CELE_F38B6.4 (Trifunctional purine biosynthetic protein adenosine-3) in Caenorhabditis elegans

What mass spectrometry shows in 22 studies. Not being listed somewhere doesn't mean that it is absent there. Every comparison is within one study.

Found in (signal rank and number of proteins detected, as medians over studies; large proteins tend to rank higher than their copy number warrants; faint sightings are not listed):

dauer larva [rank 460 of 3100 (1 study)]
larva [rank 860 of 3300 (1 study)]
young adult [rank 1400 of 5200 (2 studies, 1100 to 1700)]
intestine [rank 1100 of 2100 (1 study)]
whole animal [rank 1700 of 4700 (4 studies, 1500 to 2100)]
whole organism [rank 1800 of 4100 (6 studies, 900 to 2200)]
whole body [rank 2200 of 4900 (4 studies, 1200 to 2800)]

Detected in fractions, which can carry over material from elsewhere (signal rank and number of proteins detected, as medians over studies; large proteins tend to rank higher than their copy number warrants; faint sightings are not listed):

whole-animal lysate, soluble fraction [rank 1100 of 4000 (1 study)]
whole animal, insoluble fraction [rank 1100 of 3900 (1 study)]

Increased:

added Sip1 vs no added chaperone [insoluble fraction of lysate from non-synchronized hsp-17 deletion Caenorhabditis elegans heated at 37 °C]: 3× (n=4)
daf-2(e1370) vs wild type, both at day 15 of adulthood [whole adult C. elegans worms]: quantified only in daf-2 day 15 (n=4)

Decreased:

UV-B (60 mJ/cm2, 6 h) vs mock treatment [whole L1 larvae of Caenorhabditis elegans (wild type N2)]: 3× (n=5)
UV-B (60 mJ/cm2, 6 h) vs mock treatment [whole L1 larvae of Caenorhabditis elegans lin-52(n771) mutants]: 2.9× (n=5)
L3 larvae (exiting dauer) vs dauer larvae [whole daf-2(e1370) mutant Caenorhabditis elegans larvae]: 2.7× (n=3)
day 6 vs day 0, wild type [insoluble protein aggregates from Caenorhabditis elegans]: 3.8× (n=3)
day 5 vs day 1 of adulthood, wild type [whole adult C. elegans worms]: 2× (n=4)
day 15 vs day 1 of adulthood, wild type [whole adult C. elegans worms]: quantified only in WT day 1 (n=4)
ncl-1 RNAi vs control RNAi at adult day 2 [whole adult Caenorhabditis elegans worms fed E. coli HT115]: 1.6× (n=5)
adult day 12 vs adult day 2, both control RNAi [whole adult Caenorhabditis elegans worms fed E. coli HT115]: 4.4× (n=5)
200 µg/mL silica nanoparticles vs water mock control [whole 4-day-old adult Caenorhabditis elegans EG1285 unc-47p::GFP GABAergic reporter worms]: 2.3× (n=6)
metformin (100 mM) vs untreated, in wild-type worms [whole wild-type Caenorhabditis elegans worms grown on E. coli]: 1.6× (n=3)

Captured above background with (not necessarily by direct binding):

Sip1 pull-down vs pre-immune serum control, at 37 °C [antiserum co-immunoprecipitations from lysate of mixed-stage Caenorhabditis elegans worms]: 3.6× (n=3)
Hsp16.2 pull-down vs pre-immune serum control, at 37 °C [antiserum co-immunoprecipitations from lysate of mixed-stage Caenorhabditis elegans worms]: 4× (n=3)
TurboID::PRG-1 pull-down vs TurboID::PIE-1 3'UTR control [TurboID proximity-labelling pull-downs from adult Caenorhabditis elegans]: 4.5× (n=3)
UV-crosslinked vs non-crosslinked oligo(dT) capture, vhl-1(ok161) mutant [oligo(dT) pull-downs from young adult vhl-1(ok161) mutant Caenorhabditis elegans worms]: 9.5× (n=2)

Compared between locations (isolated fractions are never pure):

gonad vs intestine, single-worm tissue [Caenorhabditis elegans]: 43× lower (n=6)